Oligopeptide transport integral membrane protein (BP1985) in Bordetella pertussis

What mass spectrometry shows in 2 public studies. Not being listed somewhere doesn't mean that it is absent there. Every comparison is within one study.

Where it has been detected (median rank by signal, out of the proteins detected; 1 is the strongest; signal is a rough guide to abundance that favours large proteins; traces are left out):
• cultured cells: no. 1200 of 2300 (1 study)

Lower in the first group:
• Bordetella pertussis Tohama I cultured in Steiner-Scholte medium; hfq deletion vs wild type, both in iron-depleted medium: quantified only in WT iron-depleted (n=4)
• Bordetella pertussis Tohama I cells grown in Stainer-Scholte medium; 50 mM MgSO4 modulating conditions vs non-modulating conditions, in wild type: 1.6-fold (n=5)